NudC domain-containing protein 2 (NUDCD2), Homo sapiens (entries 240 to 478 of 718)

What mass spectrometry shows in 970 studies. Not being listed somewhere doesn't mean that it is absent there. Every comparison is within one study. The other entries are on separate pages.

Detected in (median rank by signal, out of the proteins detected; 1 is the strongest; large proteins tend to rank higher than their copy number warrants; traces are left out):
* HMC3 cells — no. 2600 of 8100 (2 studies)
* temporal lobe — no. 1800 of 3800 (1 study)
* THP-1 cells — no. 2100 of 5500 (14 studies, middle half 1400 to 2400)
* pancreatic cancer cell lines — no. 1700 of 3500 (1 study)
* 293T cells — no. 2500 of 7600 (1 study)
* CFPAC-1 cells — no. 1300 of 2100 (1 study)
* A549 cells — no. 2300 of 6500 (23 studies, middle half 1600 to 3300)
* mesangial cells — no. 2400 of 6800 (1 study)
* glioma stem cells — no. 2700 of 8500 (2 studies, 2500 to 2900)
* U1 cells (Homo sapiens with Human immunodeficiency virus 1) — no. 2300 of 6400 (1 study)
* naive T cells — no. 2100 of 5400 (1 study)
* liver metastasis — no. 2400 of 7000 (1 study)
* lung adenocarcinoma cells — no. 2400 of 7100 (2 studies, 1600 to 3300)
* UM-UC-3 cells — no. 2100 of 5200 (1 study)
* induced regulatory T cells — no. 1700 of 3500 (1 study)
* A549-ACE2 cells — no. 2200 of 5700 (3 studies, 1900 to 3600)
* MCF10A cells — no. 1700 of 3400 (9 studies, middle half 1500 to 1900)
* differentiated neural progenitor cells — no. 2300 of 5900 (1 study)
* JHOC-5 cells — no. 2500 of 6900 (2 studies, 1900 to 3000)
* HaCaT cells — no. 2500 of 7100 (4 studies, 2400 to 3500)
* myotubes — no. 1400 of 2100 (1 study)
* naive pluripotent stem cells — no. 1900 of 4300 (1 study)
* brainstem — no. 1900 of 4000 (1 study)
* NCI-H660 cells — no. 2900 of 9500 (1 study)
* PL45 cells — no. 1500 of 2500 (1 study)
* MUTZ-3 cells — no. 1900 of 4200 (1 study)
* dermal fibroblasts — no. 2200 of 5300 (6 studies, 900 to 3600)
* SK-N-BE(2)-C cells — no. 2100 of 4700 (1 study)
* rectal cancer — no. 1900 of 4000 (1 study)
* aortic valve — no. 1900 of 3800 (1 study)
* CD8+ CAR-T cells — no. 2400 of 6400 (1 study)
* RKO cells — no. 2500 of 7000 (5 studies, 1900 to 3700)
* thrombus — no. 1400 of 2300 (1 study)
* T-REx-293 cells — no. 2500 of 7100 (2 studies, 2100 to 3000)
* brain — no. 2000 of 4500 (4 studies, 1200 to 2600)
* MOLM-13 cells — no. 2300 of 5800 (3 studies, 690 to 2800)
* hepatic progenitor cells — no. 1800 of 3400 (1 study)
* ML-2 cells — no. 2300 of 5800 (1 study)
* endothelial colony forming cells — no. 2800 of 8300 (1 study)
* Calu-3 cells (Homo sapiens with Severe acute respiratory syndrome coronavirus 2) — no. 2600 of 7400 (4 studies, 1900 to 3600)
* cerebellum — no. 1900 of 3700 (1 study)
* HUVEC — no. 2600 of 7500 (4 studies, 1000 to 3200)
* infected red blood cells (Plasmodium falciparum with Homo sapiens) — no. 1300 of 1900 (1 study)
* chronic lymphocytic leukemia cells — no. 1900 of 4000 (2 studies, 1800 to 2000)
* lung microvascular endothelial cells — no. 2100 of 4600 (1 study)
* skin — no. 2200 of 5300 (2 studies, 2100 to 2400)
* KG-1a cells — no. 2400 of 6000 (1 study)
* ECRF24 cells — no. 1800 of 3300 (1 study)
* white matter — no. 1800 of 3600 (3 studies, 1400 to 2200)
* HCT116 cells — no. 2300 of 5700 (29 studies, middle half 1900 to 2900)
* SW48 cells — no. 1800 of 3400 (1 study)
* CD4+ CAR-T cells — no. 2200 of 5100 (1 study)
* CHLA-266 cells — no. 1600 of 2700 (1 study)
* soleus muscle — no. 1800 of 3600 (1 study)
* LP-1 cells — no. 2800 of 8100 (1 study)
* Capan-2 cells — no. 1800 of 3600 (2 studies, 1300 to 2400)
* skeletal muscle — no. 1900 of 3600 (4 studies, 1200 to 2500)
* iPSC-derived neurons — no. 2500 of 6600 (5 studies, 1400 to 4200)
* coronary artery endothelial cells — no. 2200 of 4700 (3 studies, 850 to 2600)
* stratum corneum — no. 1900 of 3500 (1 study)
* meningioma — no. 1500 of 2100 (1 study)
* SK-MEL-28 cells — no. 3300 of 11000 (1 study)
* lung tumor — no. 2600 of 6600 (3 studies, 2400 to 3900)
* MM.1S cells — no. 2400 of 5600 (8 studies, middle half 2300 to 2800)
* cultured cancer cells — no. 2900 of 8300 (1 study)
* AC16 cells (Homo sapiens with Severe acute respiratory syndrome coronavirus 2) — no. 2100 of 4400 (1 study)
* SU-DIPGXIII cells — no. 1600 of 2600 (1 study)
* iPSC-derived podocytes — no. 1800 of 3400 (1 study)
* head and neck squamous cell carcinoma tumor — no. 3000 of 9200 (1 study)
* epidermis of skin equivalent — no. 1900 of 3700 (1 study)
* SKOV3-IP1 cells — no. 2500 of 6300 (1 study)
* ascending colon — no. 1500 of 2300 (1 study)
* GAMG cells — no. 2700 of 7000 (2 studies, 1700 to 3600)
* SK-OV-3 cells — no. 2100 of 4400 (4 studies, 640 to 2200)
* primary hepatocytes — no. 2300 of 5400 (2 studies, 2100 to 2600)
* AC16 cells — no. 2600 of 6500 (2 studies, 2400 to 2700)
* epidermal keratinocytes — no. 1900 of 3400 (2 studies, 1800 to 2000)
* WM-266-4 cells — no. 1600 of 2500 (1 study)
* Caco-2 cells (Homo sapiens with Severe acute respiratory syndrome coronavirus 2) — no. 2300 of 5100 (4 studies, 1900 to 2700)
* HPAC cells — no. 1500 of 2200 (2 studies, 1400 to 1600)
* WM239A cells — no. 2700 of 7200 (1 study)
* intrahepatic cholangiocarcinoma cell lines — no. 1700 of 2700 (1 study)
* CCRF-CEM cells — no. 1900 of 3600 (1 study)
* OE33 cells — no. 2400 of 5500 (1 study)
* neural stem cells — no. 3000 of 8400 (2 studies, 2700 to 3200)
* THP-1 cells (Homo sapiens with Semliki Forest virus) — no. 2300 of 4900 (1 study)
* NB4 cells — no. 2300 of 4900 (2 studies, 2200 to 2400)
* lung — no. 2500 of 5800 (5 studies, 1700 to 3300)
* BJ-5ta cells — no. 2600 of 6400 (1 study)
* Ewing sarcoma cells — no. 2800 of 7300 (1 study)
* KGN cells — no. 2100 of 4200 (2 studies, 2000 to 2200)
* medulla oblongata — no. 1700 of 2900 (1 study)
* KURAMOCHI cells — no. 2300 of 5100 (1 study)
* dermal microvascular endothelial cells — no. 2700 of 6700 (2 studies, 2100 to 3200)
* conventional CD4+ T cells — no. 1800 of 3000 (1 study)
* urinary bladder — no. 2200 of 4600 (1 study)
* MO3.13 cells — no. 1600 of 2600 (2 studies, 1400 to 1900)
* HPB-ALL cells — no. 1900 of 3200 (1 study)
* synovial fibroblasts — no. 2100 of 4100 (2 studies, 1500 to 2700)
* A549 cells (Homo sapiens with Influenza B virus) — no. 2400 of 5300 (1 study)
* NB1 cells — no. 3000 of 8300 (2 studies, 2600 to 3400)
* HFF-1 cells — no. 2600 of 6500 (2 studies, 2500 to 2800)
* pancreas — no. 2400 of 5400 (4 studies, 940 to 2500)
* OCI-AML2 cells — no. 2400 of 5200 (2 studies, 2100 to 2700)
* RERF-LC-KJ cells — no. 1900 of 3300 (1 study)
* brain endothelial cells — no. 3000 of 8500 (1 study)
* OCI-AML5 cells — no. 2500 of 5900 (1 study)
* cortical organoids — no. 2400 of 5500 (2 studies, 2300 to 2600)
* pericytes (Homo sapiens with Severe acute respiratory syndrome coronavirus 2) — no. 2700 of 6500 (1 study)
* HPAF-II cells — no. 2000 of 3800 (2 studies, 1700 to 2400)
* skin fibroblasts — no. 2200 of 4500 (6 studies, 190 to 2800)
* NALM-6 cells — no. 3000 of 8100 (1 study)
* Calu-3 cells — no. 2900 of 7400 (2 studies, 2000 to 3800)
* skull — no. 2400 of 5100 (1 study)
* HT-1080 cells — no. 2700 of 6600 (4 studies, 1300 to 4100)
* PEER cells — no. 1900 of 3400 (1 study)
* OPM-2 cells — no. 3000 of 8100 (1 study)
* thymus — no. 1800 of 3100 (1 study)
* MCF7 and T47D cells — no. 2900 of 7400 (1 study)
* HBEC3-KT cells — no. 2300 of 4600 (1 study)
* brain organoids (Homo sapiens with Oropouche virus) — no. 2400 of 5200 (1 study)
* NIH:OVCAR-3 cells — no. 2400 of 4900 (1 study)
* EOL-1 cells — no. 2600 of 5900 (1 study)
* colon — no. 2500 of 5600 (2 studies, 2000 to 3000)
* CD4+CCR6+ T cells — no. 2400 of 5000 (1 study)
* SIG-M5 cells — no. 2600 of 5800 (1 study)
* H226 cells — no. 1900 of 3100 (1 study)
* regulatory T cells — no. 1900 of 3100 (1 study)
* aortic endothelial cells — no. 2700 of 6100 (2 studies, 2400 to 3000)
* Caki-1 cells — no. 2000 of 3400 (1 study)
* RS4;11 cells — no. 2600 of 5800 (1 study)
* frontal cortex — no. 2500 of 5300 (2 studies, 1800 to 3200)
* Kasumi-1 cells — no. 2300 of 4500 (3 studies, 2100 to 2600)
* GSC456 glioblastoma stem cells — no. 2900 of 7000 (1 study)
* bone marrow mesenchymal stromal cells — no. 2600 of 5800 (1 study)
* RPE1 cells — no. 2100 of 3700 (2 studies, 2000 to 2200)
* 2102Ep cells — no. 2000 of 3200 (1 study)
* U-87 MG cells — no. 3100 of 7900 (2 studies, 2400 to 3800)
* mesenchymal stem cells — no. 2900 of 6900 (2 studies, 1400 to 4400)
* coronary artery smooth muscle cells — no. 2100 of 3600 (2 studies, 1900 to 2300)
* dorsolateral prefrontal cortex — no. 1900 of 2800 (1 study)
* HEL92.1.7 cells — no. 2700 of 5800 (1 study)
* Hs 766T cells — no. 1800 of 2700 (1 study)
* vertebra — no. 2600 of 5700 (1 study)
* myocardium — no. 2700 of 6000 (1 study)
* spleen — no. 2000 of 3200 (1 study)
* MOLT-4 cells — no. 2600 of 5600 (2 studies, 2400 to 2900)
* iPSC-derived microglia — no. 2900 of 6700 (2 studies, 1900 to 3900)
* keratinocytes — no. 2300 of 4100 (6 studies, 1900 to 2800)
* T-ALL cells — no. 3100 of 7500 (1 study)
* H1792 cells — no. 1900 of 2900 (1 study)
* bone marrow mesenchymal progenitor cells — no. 2100 of 3500 (1 study)
* pericytes (Homo sapiens with Human immunodeficiency virus 1 with Severe acute respiratory syndrome coronavirus 2) — no. 2900 of 6500 (1 study)
* SD-1 cells — no. 2700 of 5700 (1 study)
* SNU-423 cells — no. 2900 of 6600 (1 study)
* intestinal organoid monolayers (Homo sapiens with microbial community) — no. 2800 of 6300 (1 study)
* AMO-1 cells — no. 2600 of 5300 (1 study)
* cervical squamous cell carcinoma cells — no. 2800 of 6300 (1 study)
* hippocampal graft (Homo sapiens with Mus musculus) — no. 3100 of 7600 (1 study)
* SNU-C5 cells (Homo sapiens with Escherichia coli) — no. 3400 of 9100 (1 study)
* iPSC-derived cardiac cells — no. 3000 of 6800 (1 study)
* WPMY-1 cells — no. 2000 of 3100 (1 study)
* mammary epithelial and breast cancer cell lines — no. 2300 of 4300 (1 study)
* bladder cancer cell lines — no. 2500 of 4900 (1 study)
* jejunal enterocytes — no. 2800 of 6200 (1 study)
* bone marrow plasma cells — no. 2500 of 4900 (2 studies, 1800 to 3300)
* OCI-AML3 cells — no. 2400 of 4300 (3 studies, 2400 to 2800)
* monocyte-derived macrophages — no. 2700 of 5700 (4 studies, 2000 to 3300)
* AGS cells — no. 2900 of 6500 (2 studies, 2400 to 3500)
* NT2-D1 cells — no. 2500 of 4800 (1 study)
* lung endothelial cells — no. 3400 of 8500 (1 study)
* diffuse intrinsic pontine glioma cells — no. 2300 of 3800 (1 study)
* jejunal mucosa — no. 2900 of 6400 (1 study)
* fibroblasts — no. 2500 of 4700 (3 studies, 2500 to 4300)
* Ishikawa cells — no. 2700 of 5400 (2 studies, 1800 to 3600)
* LM3 cells — no. 2700 of 5300 (1 study)
* temporal cortex — no. 2600 of 4800 (2 studies, 2300 to 2900)
* LS1034 cells — no. 3300 of 7900 (1 study)
* SK-MEL-239 cells — no. 2500 of 4700 (1 study)
* ME-1 cells — no. 2800 of 5800 (1 study)
* iPSC-derived neuronal cells — no. 3200 of 7600 (1 study)
* pancreatic islets — no. 3100 of 6900 (1 study)
* SKM-1 cells — no. 2900 of 6000 (1 study)
* cardiac endothelial cells — no. 3400 of 8400 (1 study)
* premotor cortex — no. 2300 of 3700 (1 study)
* 1321N1 cells — no. 3900 of 11000 (1 study)
* SNU-C5 cells — no. 3300 of 8000 (1 study)
* hepatocytes — no. 2400 of 4300 (4 studies, 2100 to 3600)
* kidney endothelial cells — no. 3400 of 8500 (1 study)
* femoral artery — no. 2300 of 3600 (1 study)
* ALL-SIL cells — no. 2100 of 3300 (1 study)
* Huh7 cells (Homo sapiens with Severe acute respiratory syndrome coronavirus 2) — no. 2900 of 5900 (2 studies, 2100 to 3600)
* liver — no. 2700 of 5000 (12 studies, middle half 1900 to 2900)
* macrophages — no. 2300 of 3900 (1 study)
* P12-ICHIKAWA cells — no. 2200 of 3300 (1 study)
* colon mucosa — no. 2500 of 4600 (2 studies, 2500 to 2600)
* transplanted colon organoids — no. 2600 of 4700 (1 study)
* dermal lymphatic endothelial cells — no. 2600 of 4600 (1 study)
* cerebral cortex — no. 2800 of 5600 (3 studies, 1600 to 3700)
* MOLT-16 cells — no. 2200 of 3400 (1 study)
* KG-1 cells — no. 2900 of 6000 (1 study)
* exocrine pancreas parenchyma — no. 2900 of 5900 (1 study)
* THP-1 cells (Homo sapiens with Mycobacterium marinum) — no. 2100 of 3100 (1 study)
* bronchial epithelial cells (Homo sapiens with Severe acute respiratory syndrome-related coronavirus) — no. 2800 of 5400 (1 study)
* hepatocyte-like cells — no. 2200 of 3300 (1 study)
* THP-1 macrophages — no. 2800 of 5500 (5 studies, 2000 to 3600)
* occipital cortex — no. 2300 of 3800 (1 study)
* 1BR3-hTERT cells — no. 3300 of 7400 (1 study)
* Expi293F cells — no. 2200 of 3400 (1 study)
* myoblasts (Homo sapiens with Zika virus) — no. 2200 of 3300 (1 study)
* ACHN cells — no. 2200 of 3400 (1 study)
* prostate cancer organoids — no. 3200 of 7100 (1 study)
* liver endothelial cells — no. 3500 of 8400 (1 study)
* colorectal tumor — no. 3000 of 6100 (3 studies, 2600 to 3400)
* TT cells — no. 3500 of 8100 (1 study)
* PL-21 cells — no. 2900 of 5700 (1 study)
* blood outgrowth endothelial cells — no. 3500 of 8300 (1 study)
* HUVEC-CS cells — no. 3000 of 5900 (1 study)
* liver sinusoidal endothelial cells — no. 3200 of 6800 (1 study)
* SCC61 cells — no. 2200 of 3300 (1 study)
* pluripotent stem cell-derived neurons — no. 2500 of 4100 (1 study)
* blood neutrophils — no. 2500 of 4000 (6 studies, 1200 to 3500)
* hippocampus — no. 2500 of 4200 (3 studies, 1900 to 2600)
* sensorimotor cortex — no. 2200 of 3200 (1 study)
* U937 cells — no. 3000 of 5800 (5 studies, 2000 to 3600)
* induced neurons — no. 3100 of 6200 (5 studies, 2100 to 3500)
* SK-N-SH cells (Homo sapiens with Severe acute respiratory syndrome coronavirus 2) — no. 2700 of 4600 (1 study)
* gastric cancer cell lines — no. 3400 of 7500 (1 study)
* myoblasts — no. 2300 of 3400 (1 study)
* SK-N-SH cells (Homo sapiens with Japanese encephalitis virus) — no. 2200 of 3200 (1 study)
* embryonic stem cells — no. 3400 of 7200 (5 studies, 870 to 4900)
* low-density neutrophils — no. 2200 of 3200 (1 study)
* cardiac microtissue — no. 2300 of 3300 (1 study)
* DKFZ-BT40 cells — no. 3000 of 5600 (1 study)
* OKF6/TERT1 cells — no. 2600 of 4100 (1 study)
* bronchial epithelial cells — no. 2700 of 4600 (2 studies, 2400 to 3000)
* iPSC-derived neural cells — no. 3600 of 8300 (1 study)
* colorectal cancer organoids — no. 3200 of 6300 (2 studies, 3000 to 3400)
* VCaP cells — no. 3200 of 6300 (2 studies, 2400 to 3900)